Title: GANAB (Neutral alpha-glucosidase AB) in Macaca fascicularis

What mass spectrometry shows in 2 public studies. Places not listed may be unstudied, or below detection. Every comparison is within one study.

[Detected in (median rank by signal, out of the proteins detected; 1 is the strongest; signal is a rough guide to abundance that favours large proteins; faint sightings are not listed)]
cerebral cortex; no. 250 of 5300 (1 study)
spinal cord; no. 330 of 5200 (1 study)

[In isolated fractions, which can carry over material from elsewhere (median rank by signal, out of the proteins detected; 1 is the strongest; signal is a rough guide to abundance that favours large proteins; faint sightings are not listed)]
cerebral cortex, synaptosomes; no. 610 of 7900 (1 study)